Anionic compounds in a cation-exchange extract of Station ALOHA surface seawater

Filtered seawater from 15 m depth at Station ALOHA, in the North Pacific Subtropical Gyre, was acidified and extracted on a strong cation-exchange resin, which is designed to retain positively charged and zwitterionic molecules. The ammonia eluate was analysed by HILIC LC-MS in negative ion mode, which detects acids.

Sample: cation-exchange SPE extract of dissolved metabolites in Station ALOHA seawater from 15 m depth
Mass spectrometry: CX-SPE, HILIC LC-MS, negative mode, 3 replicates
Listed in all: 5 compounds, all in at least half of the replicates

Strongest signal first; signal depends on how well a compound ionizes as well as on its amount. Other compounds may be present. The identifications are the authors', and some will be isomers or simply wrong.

Sulfoacetic acid
Malic acid
Imidazoleacrylic acid
2-Oxoglutaric acid
Isethionic acid

Acids are not expected to bind a cation exchanger, so this list is far from the full set of dissolved anions. Sulfoacetate and isethionate are sulfonates released by phytoplankton and used by marine bacteria. Malate and 2-oxoglutarate are intermediates of the citric acid cycle.